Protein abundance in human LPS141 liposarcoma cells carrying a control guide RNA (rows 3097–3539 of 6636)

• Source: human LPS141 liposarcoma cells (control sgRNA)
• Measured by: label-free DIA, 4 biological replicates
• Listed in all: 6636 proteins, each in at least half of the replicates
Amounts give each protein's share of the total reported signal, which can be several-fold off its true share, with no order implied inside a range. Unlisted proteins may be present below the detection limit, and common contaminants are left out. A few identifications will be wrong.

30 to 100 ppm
• AAGAB
• AKAP1
• AMPH
• APIP
• ASCC3
• ATP2C1
• AURKB
• CCNK
• CD58
• CDC40
• CDH2/CDH4
• CDK5RAP3
• CGGBP1
• CLIP1
• CNPY3
• CNRIP1
• COASY
• COL13A1
• CTDSP2
• DCP1A
• DDX52
• DHX33
• DIP2B
• DNAJB4
• DOCK10
• DPYS/CRMP1/DPYSL3
• EIF1AD
• ELMO1
• EPHB2
• EPN1
• FAM114A1
• FNDC3B
• FNTA
• GMDS
• GNPNAT1
• GSTT2/GSTT2B
• HS1BP3
• HSPA14
• ISY1
• KIAA1217
• LRP1
• MAP2K4
• MAPK9
• MINPP1
• MMS19
• MRE11
• MRPL1
• MRPL34
• MRPL38
• MRPL43
• MRPS7
• MTPAP
• NADK2
• NCBP3
• NDUFB10
• NSMCE3
• OFD1
• OGFOD1
• PACS1
• PAPOLA
• PIP4P2
• PLK1
• PLXNA1
• PM20D2
• POLR1A
• PPP1R8
• PRPSAP1
• PSRC1
• PTCD3
• PTPN9
• PYCR3
• RAD1
• RANBP9
• RBMXL1
• RIF1
• RPUSD2
• RRP15
• RUSF1
• RWDD4
• SAP130
• SDHC
• SENP3
• SMAD3
• SMG9
• SMYD5
• SNX18
• SPECC1L
• SPOUT1
• STXBP1
• SUPT6H
• SURF6
• SYNC
• SYT1
• TDP2
• TELO2
• TEX30
• THOC5
• TIMELESS
• TMEM9
• TPX2
• TRIP11
• TRIP6
• TSPAN6
• TUBGCP2
• TUSC3
• TWSG1
• TXNDC9
• UBE2E2
• UBR5
• UNK
• VCPIP1
• VMP1
• WASH3P/WASH2P
• XPO4
• ZC3H7B

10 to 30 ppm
• ACOX1
• AIFM2
• ANKFY1
• ANKHD1
• ANKRD10
• APOL2
• ARHGAP18
• ARHGAP29
• ARHGAP31
• ARHGAP35
• ARID3A
• ATG16L1
• BAD
• BCKDHA
• BET1L
• BNIP2
• BRD2
• BRSK2
• BUD31
• C9orf78
• CA2
• CASP7
• CBX2
• CBX8
• CCDC137
• CCDC22
• CCDC25
• CCDC51
• CCNT1
• CD81
• CDC23
• CDC27
• CDC42BPB
• CDKAL1
• CEBPB
• CHAF1B
• CHID1
• CHMP4A
• CNNM3
• CNOT9
• CNTNAP1
• COMMD6
• COMMD8
• COX20
• CRNKL1
• CSNK1D
• CST3
• CSTF2T
• CTCF
• DAPK1
• DCTN5
• DDX20
• DDX3Y
• DDX51
• DGAT1
• DHX38
• DIDO1
• DIMT1
• DNAJC13
• DNAJC5
• DOCK1
• DOK1
• DPCD
• DPYSL5
• DSCC1
• DUSP12
• EI24
• ELMO2
• ELOA
• EMC6
• ENG
• ERCC3
• ERGIC3
• ETV6
• EXOC5
• EXOSC8
• EXTL2
• FAHD1
• FDFT1
• FLYWCH2
• FN1
• FOSL1
• GBP2
• GCLC
• GFER
• GGT1
• GINS2
• GINS4
• GLYR1
• GNAI1
• GNAQ
• GOLIM4
• GOLM2
• GRK2
• GTF3C1
• GTF3C3
• GUSB
• HELLS
• HGH1
• HIRIP3
• HMG20A
• HRAS
• HSP90AA4P
• HSPA1A/HSPA1B
• IGSF3
• ILVBL
• INF2
• ING1
• INPPL1
• INTS11
• ITGA4
• ITGB5
• ITM2C
• JUN
• JUND
• KCTD12
• KIF15
• KIF16B
• KIF22
• KYAT1
• L3HYPDH
• LAMB2
• LAMTOR5
• LARP7
• LEMD3
• LIG3
• LRRC8C
• LTN1
• LYPLAL1
• MAD1L1
• MAFF
• MAN1A2
• MAP4K5
• MAPK8/MAPK9
• MAPKAPK2
• MBD6
• MBNL1
• MCAM
• MCCC2
• MEAF6
• MECP2
• MED18
• MED20
• MED6
• MEPCE
• METTL3
• MIA3
• MMGT1
• MOB3A
• MON2
• MRM3
• MRPL20
• MRPL23
• MRPL41
• MRPL44
• MRPS14
• MRPS2
• MRPS21
• MRPS5
• MSRB3
• MTR
• MUC16
• MVB12A
• MYO1D
• NAA16
• NACA4P
• NAGA
• NCKIPSD
• NDUFA6
• NDUFB3
• NDUFB5
• NDUFB9
• NELFCD
• NEMF
• NENF
• NHSL3
• NIF3L1
• NOL6
• NUDCD3
• NUDT16
• NUDT9
• NVL
• OGFOD3
• PARP4
• PCID2
• PDCL
• PDHX
• PDPR
• PDXDC1
• PHLDB2
• PI4K2A
• PI4KA
• PIH1D1
• PIK3C2A
• PKN1
• PLCB3
• PLXNB2
• POLR1B
• POLR1E
• PPFIA3/PPFIA1
• PPIC
• PPIG
• PPIP5K2
• PPP1R9B
• PPP2CB
• PPP2R5E
• PPP3R1
• PPP4R2
• PPP4R3B/PPP4R3A
• PRKCI
• PSEN1
• PSME3IP1
• PSMG3
• PSTPIP2
• PTGR1
• PTPRG
• PTPRJ
• PUM2
• PXMP2
• PYCARD
• QNG1
• RAB5B
• RASA1
• RASA3
• RB1
• RBM27
• RBM28
• RBM5
• RERE
• RING1
• RNF126
• RNF213
• RNF40
• RPP30
• RPRD1A
• RPRD2
• RPS6KA3
• RSF1
• RSRC2
• RUNX3
• SASH1
• SAT2
• SCN5A/SCN11A
• SCYL2
• SDF2
• SEC24A
• SEC24B
• SELENOF
• SGPP1
• SIGMAR1
• SIPA1
• SLC14A1
• SLC25A12
• SLC29A1
• SLC43A3
• SLFN11
• SLX9
• SMPD4
• SNIP1
• SNX15
• SORBS3
• SPATS2
• SPECC1
• SPTLC2
• STAT2
• STK38L
• STK39
• STXBP3
• SUGP1
• SVIP
• TARBP1
• TBC1D8B
• TFB1M
• TFCP2
• TIMM10
• TIMM17A
• TIMM21
• TIMP1
• TMBIM1
• TMEM126A
• TMEM165
• TMEM184C
• TMEM192
• TNFRSF10D
• TOM1L2
• TOX4
• TRAPPC2L
• TRIOBP
• TRMT1
• TRMT1L
• TRMT5
• TSEN15
• TTC5
• TXNL4A
• TXNRD2
• TYK2
• UBAP2
• UBE2C
• UBE2Q1
• UBE3C
• UBQLN1
• USP3
• USP47
• USP48
• UTP14A
• VAC14
• VPS25
• VPS45
• VPS4B
• VWA8
• WASHC3
• WDR33
• WDR46
• WDR6
• WFS1
• WLS
• XRN1
• YIPF1
• YIPF5
• YIPF6
• YRDC
• YTHDF1
• ZC3H13
• ZC3H3
• ZC3HC1
• ZDHHC5
• ZFP36L1
• ZNF22